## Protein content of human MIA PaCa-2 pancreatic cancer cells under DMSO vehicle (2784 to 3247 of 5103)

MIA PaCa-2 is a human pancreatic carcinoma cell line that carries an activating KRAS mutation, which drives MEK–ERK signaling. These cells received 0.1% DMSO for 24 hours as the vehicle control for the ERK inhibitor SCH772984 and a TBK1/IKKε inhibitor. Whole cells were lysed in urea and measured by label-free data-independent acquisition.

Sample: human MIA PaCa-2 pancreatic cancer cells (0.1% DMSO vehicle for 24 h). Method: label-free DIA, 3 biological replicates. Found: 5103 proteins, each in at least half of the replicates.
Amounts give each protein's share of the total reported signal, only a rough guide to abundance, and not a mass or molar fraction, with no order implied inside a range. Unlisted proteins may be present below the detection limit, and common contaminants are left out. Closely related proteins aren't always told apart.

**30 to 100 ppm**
Symbol	Protein
AAMP	Angio-associated migratory cell protein
AAR2	Protein AAR2 homolog
ABI1	Abl interactor 1
ACTR5	Actin-related protein 5
ACYP1	Acylphosphatase-1
ADARB1	Double-stranded RNA-specific editase 1
AGPAT1	1-acyl-sn-glycerol-3-phosphate acyltransferase alpha
AIP	AH receptor-interacting protein
AKAP17A	A-kinase anchor protein 17A
ALKBH5	RNA demethylase ALKBH5
AMPD2	AMP deaminase 2
ANKRD50	Ankyrin repeat domain-containing protein 50
AP3D1	AP-3 complex subunit delta-1
AP3M1	AP-3 complex subunit mu-1
AP3S1	AP-3 complex subunit sigma-1
ARL1	ADP-ribosylation factor-like protein 1
ARL4C	ADP-ribosylation factor-like protein 4C
ARL6IP5	PRA1 family protein 3
ARMC1	Armadillo repeat-containing protein 1
ASF1A	Histone chaperone ASF1A
ASH2L	Set1/Ash2 histone methyltransferase complex subunit ASH2
ATL2	Atlastin-2
ATP6V0A1	V-type proton ATPase 116 kDa subunit a 1
AURKB	Aurora kinase B
BABAM1	BRISC and BRCA1-A complex member 1
BABAM2	BRISC and BRCA1-A complex member 2
BCAR3	Breast cancer anti-estrogen resistance protein 3
BCL10	B-cell lymphoma/leukemia 10
BPNT2	Golgi-resident adenosine 3',5'-bisphosphate 3'-phosphatase
C1orf122	Uncharacterized protein C1orf122
C8orf33	UPF0488 protein C8orf33
CAV1	Caveolin-1
CCDC134	Coiled-coil domain-containing protein 134
CCDC83	Coiled-coil domain-containing protein 83
CDC42EP1	Cdc42 effector protein 1
CDK12	Cyclin-dependent kinase 12
CDYL	Chromodomain Y-like protein
CGGBP1	CGG triplet repeat-binding protein 1
CHID1	Chitinase domain-containing protein 1
CHRAC1	Chromatin accessibility complex protein 1
CLPTM1	Putative lipid scramblase CLPTM1
CPD	Carboxypeptidase D
CTCF	Transcriptional repressor CTCF
CWC27	Spliceosome-associated protein CWC27 homolog
CYB5R1	NADH-cytochrome b5 reductase 1
DBNL	Drebrin-like protein
DHCR7	7-dehydrocholesterol reductase
DNAJC9	DnaJ homolog subfamily C member 9
DNMBP	Dynamin-binding protein
ECD	Protein ecdysoneless homolog
EEFSEC	Selenocysteine-specific elongation factor
EHHADH	Peroxisomal bifunctional enzyme
EHMT2	Histone-lysine N-methyltransferase EHMT2
ELOVL1	Very long chain fatty acid elongase 1
ERAP1	Endoplasmic reticulum aminopeptidase 1
ERC1	ELKS/Rab6-interacting/CAST family member 1
ERGIC1	Endoplasmic reticulum-Golgi intermediate compartment protein 1
EXOC3	Exocyst complex component 3
FITM2	Acyl-coenzyme A diphosphatase FITM2
FMC1	Protein FMC1 homolog
FMR1	Fragile X messenger ribonucleoprotein 1
FNTA	Protein farnesyltransferase/geranylgeranyltransferase type-1 subunit alpha
FTSJ1	tRNA (cytidine(32)/guanosine(34)-2'-O)-methyltransferase
GLA	Alpha-galactosidase A
GLB1	Beta-galactosidase
GNPAT	Dihydroxyacetone phosphate acyltransferase
GPT2	Alanine aminotransferase 2
GRIPAP1	GRIP1-associated protein 1
GSK3A	Glycogen synthase kinase-3 alpha
GSTM1	Glutathione S-transferase Mu 1
GTF2H3	General transcription factor IIH subunit 3
GTF2H4	General transcription factor IIH subunit 4
H1-0	Histone H1.0
HARS2	Histidine--tRNA ligase, mitochondrial
HLA-H	Putative HLA class I histocompatibility antigen, alpha chain H
HSBP1	Heat shock factor-binding protein 1
HSDL1	Inactive hydroxysteroid dehydrogenase-like protein 1
IBA57	Iron-sulfur cluster assembly factor IBA57, mitochondrial
INTS1	Integrator complex subunit 1
JAGN1	Protein jagunal homolog 1
KIF20B	Kinesin-like protein KIF20B
KIF23	Kinesin-like protein KIF23
KNL1	Outer kinetochore KNL1 complex subunit KNL1
KNSTRN	Small kinetochore-associated protein
LAMTOR3	Ragulator complex protein LAMTOR3
LMAN2L	VIP36-like protein
LNPEP	Leucyl-cystinyl aminopeptidase
MAD1L1	Mitotic spindle assembly checkpoint protein MAD1
MAPK3	Mitogen-activated protein kinase 3
MCAT	Malonyl-CoA-acyl carrier protein transacylase, mitochondrial
MDC1	Mediator of DNA damage checkpoint protein 1
MED1	Mediator of RNA polymerase II transcription subunit 1
MED10	Mediator of RNA polymerase II transcription subunit 10
MED17	Mediator of RNA polymerase II transcription subunit 17
MFN1	Mitofusin-1
MIX23	Protein MIX23
MLLT1	Protein ENL
MMS19	MMS19 nucleotide excision repair protein homolog
MMTAG2	Multiple myeloma tumor-associated protein 2
MMUT	Methylmalonyl-CoA mutase, mitochondrial
MNAT1	CDK-activating kinase assembly factor MAT1
MPC2	Mitochondrial pyruvate carrier 2
MPZL1	Myelin protein zero-like protein 1
MRGBP	MRG/MORF4L-binding protein
MRPL14	Large ribosomal subunit protein uL14m
MRPL32	Large ribosomal subunit protein bL32m
MSRA	Mitochondrial peptide methionine sulfoxide reductase
MTERF3	Transcription termination factor 3, mitochondrial
NCAPH	Condensin complex subunit 2
NCDN	Neurochondrin
NCS1	Neuronal calcium sensor 1
NDUFA2	NADH dehydrogenase [ubiquinone] 1 alpha subcomplex subunit 2
NDUFC2	NADH dehydrogenase [ubiquinone] 1 subunit C2
NDUFV2	NADH dehydrogenase [ubiquinone] flavoprotein 2, mitochondrial
NFIC	Nuclear factor 1 C-type
NFS1	Cysteine desulfurase
NIPBL	Nipped-B-like protein
NOB1	RNA-binding protein NOB1
NOL3	Nucleolar protein 3
NOP10	H/ACA ribonucleoprotein complex subunit 3
NT5DC1	5'-nucleotidase domain-containing protein 1
NUP58	Nucleoporin p58/p45
OCLN	Occludin
OGFOD1	Prolyl 3-hydroxylase OGFOD1
ORC4	Origin recognition complex subunit 4
P3H4	Endoplasmic reticulum protein SC65
PCDH1	Protocadherin-1
PDCD2L	Programmed cell death protein 2-like
PLBD1	Phospholipase B-like 1
PLK1	Serine/threonine-protein kinase PLK1
PLXNB2	Plexin-B2
PMVK	Phosphomevalonate kinase
PNPLA6	Patatin-like phospholipase domain-containing protein 6
POFUT1	GDP-fucose protein O-fucosyltransferase 1
POFUT2	GDP-fucose protein O-fucosyltransferase 2
POLG	DNA polymerase subunit gamma-1
POLR2I	DNA-directed RNA polymerase II subunit RPB9
PPHLN1	Periphilin-1
PPP2R5D	Serine/threonine-protein phosphatase 2A 56 kDa regulatory subunit delta isoform
PPP2R5E	Serine/threonine-protein phosphatase 2A 56 kDa regulatory subunit epsilon isoform
PRKAR1B	cAMP-dependent protein kinase type I-beta regulatory subunit
PRKCI	Protein kinase C iota type
PRKRA	Interferon-inducible double-stranded RNA-dependent protein kinase activator A
PRMT3	Protein arginine N-methyltransferase 3
PSD3	PH and SEC7 domain-containing protein 3
PTP4A2	Protein tyrosine phosphatase type IVA 2
PTPN23	Tyrosine-protein phosphatase non-receptor type 23
PUDP	Pseudouridine-5'-phosphatase
PYM1	Partner of Y14 and mago
QSOX2	Sulfhydryl oxidase 2
RABGGTA	Geranylgeranyl transferase type-2 subunit alpha
RAD23A	UV excision repair protein RAD23 homolog A
RANBP10	Ran-binding protein 10
RBBP6	E3 ubiquitin-protein ligase RBBP6
RBFOX2	RNA binding protein fox-1 homolog 2
RBM26	RNA-binding protein 26
RBMS1	RNA-binding motif, single-stranded-interacting protein 1
RELA	Transcription factor p65
REXO4	RNA exonuclease 4
ROCK1	Rho-associated protein kinase 1
RPIA	Ribose-5-phosphate isomerase
RPP38	Ribonuclease P protein subunit p38
RSF1	Remodeling and spacing factor 1
RTF1	RNA polymerase-associated protein RTF1 homolog
RTN4IP1	NAD(P)H oxidoreductase RTN4IP1, mitochondrial
SCAMP1	Secretory carrier-associated membrane protein 1
SCFD2	Sec1 family domain-containing protein 2
SDCBP	Syntenin-1
SDE2	Splicing regulator SDE2
SEC61G	Protein transport protein Sec61 subunit gamma
SERPINB1	Leukocyte elastase inhibitor
SLC12A7	Solute carrier family 12 member 7
SLC27A4	Long-chain fatty acid transport protein 4
SLC5A6	Sodium-dependent multivitamin transporter
SMAP	Small acidic protein
SMARCC2	SWI/SNF complex subunit SMARCC2
SMG1	Serine/threonine-protein kinase SMG1
SNAP29	Synaptosomal-associated protein 29
SNRNP27	U4/U6.U5 small nuclear ribonucleoprotein 27 kDa protein
SPAG5	Sperm-associated antigen 5
SPC25	Kinetochore protein Spc25
SPEN	Msx2-interacting protein
STRN	Striatin
SUGP1	SURP and G-patch domain-containing protein 1
TAF3	Transcription initiation factor TFIID subunit 3
TAF6	Transcription initiation factor TFIID subunit 6
TAF9	Transcription initiation factor TFIID subunit 9
TBC1D13	TBC1 domain family member 13
TBC1D9B	TBC1 domain family member 9B
TBCC	Tubulin-specific chaperone C
TBCE	Tubulin-specific chaperone E
TIMM21	Mitochondrial import inner membrane translocase subunit Tim21
TIMMDC1	Complex I assembly factor TIMMDC1, mitochondrial
TMA16	Translation machinery-associated protein 16
TPD52	Tumor protein D52
TPP1	Tripeptidyl-peptidase 1
TRAPPC3	Trafficking protein particle complex subunit 3
TRMT1	tRNA (guanine(26)-N(2))-dimethyltransferase
TRMT6	tRNA (adenine(58)-N(1))-methyltransferase non-catalytic subunit TRM6
TSC22D1	TSC22 domain family protein 1
TTK	Dual specificity protein kinase TTK
UNG	Uracil-DNA glycosylase
VPS18	Vacuolar protein sorting-associated protein 18 homolog
VPS41	Vacuolar protein sorting-associated protein 41 homolog
WIZ	Protein Wiz
XPO4	Exportin-4
YKT6	Synaptobrevin homolog YKT6
YY1	Transcriptional repressor protein YY1
ZNHIT6	Box C/D snoRNA protein 1

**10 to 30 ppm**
Gene	Protein
ABCB8	Mitochondrial potassium channel ATP-binding subunit
ABHD12	Lysophosphatidylserine lipase ABHD12
ACOT1	Acyl-coenzyme A thioesterase 1
ACTR8	Actin-related protein 8
AGO2	Protein argonaute-2
AGPAT2	1-acyl-sn-glycerol-3-phosphate acyltransferase beta
AIFM2	Ferroptosis suppressor protein 1
AKT1S1	Proline-rich AKT1 substrate 1
ALG2	Alpha-1,3/1,6-mannosyltransferase ALG2
AMFR	E3 ubiquitin-protein ligase AMFR
AP1S1	AP-1 complex subunit sigma-1A
APOBEC3C	DNA dC->dU-editing enzyme APOBEC-3C
ARHGEF2	Rho guanine nucleotide exchange factor 2
ARL2BP	ADP-ribosylation factor-like protein 2-binding protein
ARMCX3	Armadillo repeat-containing X-linked protein 3
ASL	Argininosuccinate lyase
ATP13A3	Polyamine-transporting ATPase 13A3
ATPAF2	ATP synthase mitochondrial F1 complex assembly factor 2
AURKA	Aurora kinase A
BAK1	Bcl-2 homologous antagonist/killer
BCAR1	Breast cancer anti-estrogen resistance protein 1
BICD2	Protein bicaudal D homolog 2
BRD8	Bromodomain-containing protein 8
BRK1	Protein BRICK1
BUB1	Mitotic checkpoint serine/threonine-protein kinase BUB1
C1orf226	Uncharacterized protein C1orf226
C2orf49	Ashwin
CAB39	Calcium-binding protein 39
CARHSP1	Calcium-regulated heat-stable protein 1
CBLL1	E3 ubiquitin-protein ligase Hakai
CBX8	Chromobox protein homolog 8
CCDC43	Coiled-coil domain-containing protein 43
CCNB1	G2/mitotic-specific cyclin-B1
CD2AP	CD2-associated protein
CDC16	Cell division cycle protein 16 homolog
CDC20	Cell division cycle protein 20 homolog
CDCA7	Cell division cycle-associated protein 7
CDKN2AIP	CDKN2A-interacting protein
CEP43	Centrosomal protein 43
CEP55	Centrosomal protein of 55 kDa
CFAP298	Cilia- and flagella-associated protein 298
CHCHD4	Mitochondrial intermembrane space import and assembly protein 40
CHMP5	Charged multivesicular body protein 5
CLIP2	CAP-Gly domain-containing linker protein 2
CLU	Clusterin
CNOT2	CCR4-NOT transcription complex subunit 2
COG5	Conserved oligomeric Golgi complex subunit 5
COIL	Coilin
COX15	Heme A synthase COX15
COX17	Cytochrome c oxidase copper chaperone
CSRP1	Cysteine and glycine-rich protein 1
CWF19L1	CWF19-like protein 1
DAG1	Dystroglycan 1
DBT	Lipoamide acyltransferase component of branched-chain alpha-keto acid dehydrogenase complex, mitochondrial
DCAF8	DDB1- and CUL4-associated factor 8
DCAKD	Dephospho-CoA kinase domain-containing protein
DCTN4	Dynactin subunit 4
DCUN1D1	DCN1-like protein 1
DDX51	ATP-dependent RNA helicase DDX51
DDX52	Probable ATP-dependent RNA helicase DDX52
DERL1	Derlin-1
DHPS	Deoxyhypusine synthase
DHTKD1	2-oxoadipate dehydrogenase complex component E1
DHX35	Probable ATP-dependent RNA helicase DHX35
DMAP1	DNA methyltransferase 1-associated protein 1
DNAJB12	DnaJ homolog subfamily B member 12
DNAJC13	DnaJ homolog subfamily C member 13
DNAJC17	DnaJ homolog subfamily C member 17
DNASE2	Deoxyribonuclease-2-alpha
DOCK7	Dedicator of cytokinesis protein 7
DPH5	Diphthine methyl ester synthase
DUSP3	Dual specificity protein phosphatase 3
EEF1AKMT4	EEF1A lysine methyltransferase 4
EIF4E2	Eukaryotic translation initiation factor 4E type 2
ELP3	Elongator complex protein 3
ELP5	Elongator complex protein 5
EPN3	Epsin-3
ERBIN	Erbin
EXOC7	Exocyst complex component 7
FBXO2	F-box only protein 2
FECH	Ferrochelatase, mitochondrial
FHL2	Four and a half LIM domains protein 2
FLYWCH2	FLYWCH family member 2
FNBP4	Formin-binding protein 4
GABARAPL2	Gamma-aminobutyric acid receptor-associated protein-like 2
GEMIN7	Gem-associated protein 7
GINS1	DNA replication complex GINS protein PSF1
GLE1	mRNA export factor GLE1
GNL1	Guanine nucleotide-binding protein-like 1
GOLGA3	Golgin subfamily A member 3
GPALPP1	GPALPP motifs-containing protein 1
GPR89A/GPR89B	Golgi pH regulator A
GSK3B	Glycogen synthase kinase-3 beta
H6PD	GDH/6PGL endoplasmic bifunctional protein
HAGH	Hydroxyacylglutathione hydrolase, mitochondrial
HDDC2	5'-deoxynucleotidase HDDC2
HECTD1	E3 ubiquitin-protein ligase HECTD1
HLA-B	HLA class I histocompatibility antigen, B alpha chain
HMBS	Porphobilinogen deaminase
HMMR	Hyaluronan mediated motility receptor
HRAS	GTPase HRas
IDI1	Isopentenyl-diphosphate Delta-isomerase 1
IFT25	Intraflagellar transport protein 25 homolog
INTS11	Integrator complex subunit 11
IST1	IST1 homolog
JUN	Transcription factor Jun
KANK4	KN motif and ankyrin repeat domain-containing protein 4
KIDINS220	Kinase D-interacting substrate of 220 kDa
LENG8	Leukocyte receptor cluster member 8
LIMD1	LIM domain-containing protein 1
LPIN1	Phosphatidate phosphatase LPIN1
MAP2K3	Dual specificity mitogen-activated protein kinase kinase 3
MARCHF5	E3 ubiquitin-protein ligase MARCHF5
MECP2	Methyl-CpG-binding protein 2
MEMO1	Protein MEMO1
MFF	Mitochondrial fission factor
MICOS13	MICOS complex subunit MIC13
MIEF1	Mitochondrial ribosome and complex I assembly factor AltMIEF1
MKLN1	Muskelin
MMGT1	ER membrane protein complex subunit 5
MORF4L2	Mortality factor 4-like protein 2
MRPL40	Large ribosomal subunit protein mL40
MRPL54	Large ribosomal subunit protein mL54
MRPS24	Small ribosomal subunit protein uS3m
MRPS5	Small ribosomal subunit protein uS5m
MSI2	RNA-binding protein Musashi homolog 2
MTOR	Serine/threonine-protein kinase mTOR
MYPN	Myopalladin
NAA25	N-alpha-acetyltransferase 25, NatB auxiliary subunit
NDFIP1	NEDD4 family-interacting protein 1
NDUFA11	NADH dehydrogenase [ubiquinone] 1 alpha subcomplex subunit 11
NDUFB4	NADH dehydrogenase [ubiquinone] 1 beta subcomplex subunit 4
NDUFB9	NADH dehydrogenase [ubiquinone] 1 beta subcomplex subunit 9
NDUFV1	NADH dehydrogenase [ubiquinone] flavoprotein 1, mitochondrial
NF2	Merlin
NGLY1	Peptide-N(4)-(N-acetyl-beta-glucosaminyl)asparagine amidase
NHLRC2	NHL repeat-containing protein 2
NME3	Nucleoside diphosphate kinase 3
NOP9	Nucleolar protein 9
NPEPL1	Probable aminopeptidase NPEPL1
NT5C3A	Cytosolic 5'-nucleotidase 3A
NUP210	Nuclear pore membrane glycoprotein 210
OCRL	Inositol polyphosphate 5-phosphatase OCRL
OGFR	Opioid growth factor receptor
OTUD6B	Deubiquitinase OTUD6B
OVCA2	Esterase OVCA2
P3H2	Prolyl 3-hydroxylase 2
PDS5B	Sister chromatid cohesion protein PDS5 homolog B
PDXP	Chronophin
PHC3	Polyhomeotic-like protein 3
PHF10	PHD finger protein 10
PIGT	GPI-anchor transamidase component PIGT
PINX1	PIN2/TERF1-interacting telomerase inhibitor 1
PLBD2	Putative phospholipase B-like 2
POLA1	DNA polymerase alpha catalytic subunit
POLD3	DNA polymerase delta subunit 3
POLR3F	DNA-directed RNA polymerase III subunit RPC6
POLRMT	DNA-directed RNA polymerase, mitochondrial
POM121C	Nuclear envelope pore membrane protein POM 121C
PPCS	Phosphopantothenate--cysteine ligase
PPP1R12A	Protein phosphatase 1 regulatory subunit 12A
PPP1R2	Protein phosphatase inhibitor 2
PPP6R1	Serine/threonine-protein phosphatase 6 regulatory subunit 1
PRIM1	DNA primase small subunit
PRRC1	Protein PRRC1
PSMD10	26S proteasome non-ATPase regulatory subunit 10
PSME4	Proteasome activator complex subunit 4
PSMG3	Proteasome assembly chaperone 3
PTDSS1	Phosphatidylserine synthase 1
PTRHD1	Putative peptidyl-tRNA hydrolase PTRHD1
PUM2	Pumilio homolog 2
PYCR3	Pyrroline-5-carboxylate reductase 3
RABEP1	Rab GTPase-binding effector protein 1
RABGGTB	Geranylgeranyl transferase type-2 subunit beta
RABL3	Rab-like protein 3
RACGAP1	Rac GTPase-activating protein 1
RASAL2	Ras GTPase-activating protein nGAP
RBM19	Probable RNA-binding protein 19
RETREG3	Reticulophagy regulator 3
RING1	E3 ubiquitin-protein ligase RING1
RMND1	Required for meiotic nuclear division protein 1 homolog
RNF181	E3 ubiquitin-protein ligase RNF181
ROCK2	Rho-associated protein kinase 2
RPP14	Ribonuclease P protein subunit p14
RPS19BP1	Active regulator of SIRT1
RRN3	RNA polymerase I-specific transcription initiation factor RRN3
RRP7A	Ribosomal RNA-processing protein 7 homolog A
RRP8	Ribosomal RNA-processing protein 8
RTCA	RNA 3'-terminal phosphate cyclase
RTN1	Reticulon-1
RUNX1	Runt-related transcription factor 1
SAP30	Histone deacetylase complex subunit SAP30
SCAF8	SR-related and CTD-associated factor 8
SDF2L1	Stromal cell-derived factor 2-like protein 1
SEC16A	Protein transport protein Sec16A
SEMA3C	Semaphorin-3C
SETD2	Histone-lysine N-methyltransferase SETD2
SFT2D2	Vesicle transport protein SFT2B
SGPP1	Sphingosine-1-phosphate phosphatase 1
SIGMAR1	Sigma non-opioid intracellular receptor 1
SLC25A46	Mitochondrial outer membrane protein SLC25A46
SLC39A10	Zinc transporter ZIP10
SMAD1	Mothers against decapentaplegic homolog 1
SMIM10L1	Small integral membrane protein 10-like protein 1
SNX9	Sorting nexin-9
SP3	Transcription factor Sp3
SPAG7	Sperm-associated antigen 7
SRXN1	Sulfiredoxin-1
STAG1	Cohesin subunit SA-1
STAM2	Signal transducing adapter molecule 2
STARD7	StAR-related lipid transfer protein 7, mitochondrial
STAU2	Double-stranded RNA-binding protein Staufen homolog 2
STX10	Syntaxin-10
STX4	Syntaxin-4
SUDS3	Sin3 histone deacetylase corepressor complex component SDS3
THAP11	THAP domain-containing protein 11
THUMPD1	THUMP domain-containing protein 1
TIMM22	Mitochondrial import inner membrane translocase subunit Tim22
TK2	Thymidine kinase 2, mitochondrial
TMEM161A	Transmembrane protein 161A
TMX4	Thioredoxin-related transmembrane protein 4
TNPO2	Transportin-2
TOR1B	Torsin-1B
TOX4	TOX high mobility group box family member 4
TRAPPC5	Trafficking protein particle complex subunit 5
TRIM33	E3 ubiquitin-protein ligase TRIM33
TRNT1	CCA tRNA nucleotidyltransferase 1, mitochondrial
TSG101	Tumor susceptibility gene 101 protein
TUBGCP2	Gamma-tubulin complex component 2
TXNDC9	Thioredoxin domain-containing protein 9
UBAC2	Ubiquitin-associated domain-containing protein 2
UBE2O	(E3-independent) E2 ubiquitin-conjugating enzyme
UBIAD1	UbiA prenyltransferase domain-containing protein 1
UQCC2	Ubiquinol-cytochrome c reductase complex assembly factor 2
USP24	Ubiquitin carboxyl-terminal hydrolase 24
USP36	Ubiquitin carboxyl-terminal hydrolase 36
USP9Y	Ubiquitin carboxyl-terminal hydrolase 9Y
UTP6	U3 small nucleolar RNA-associated protein 6 homolog
UTRN	Utrophin
VARS2	Valine--tRNA ligase, mitochondrial
VPS16	Vacuolar protein sorting-associated protein 16 homolog
VPS4A	Vacuolar protein sorting-associated protein 4A
WAC	WW domain-containing adapter protein with coiled-coil
WASHC5	WASH complex subunit 5
WDHD1	WD repeat and HMG-box DNA-binding protein 1
WDR4	tRNA (guanine-N(7)-)-methyltransferase non-catalytic subunit WDR4
WDR55	WD repeat-containing protein 55
WDR70	WD repeat-containing protein 70
XPNPEP1	Xaa-Pro aminopeptidase 1
YAP1	Transcriptional coactivator YAP1
ZFTRAF1	Zinc finger TRAF-type-containing protein 1
ZMYND8	MYND-type zinc finger-containing chromatin reader ZMYND8
ZNF346	Zinc finger protein 346
ZNF428	Zinc finger protein 428
ZPR1	Zinc finger protein ZPR1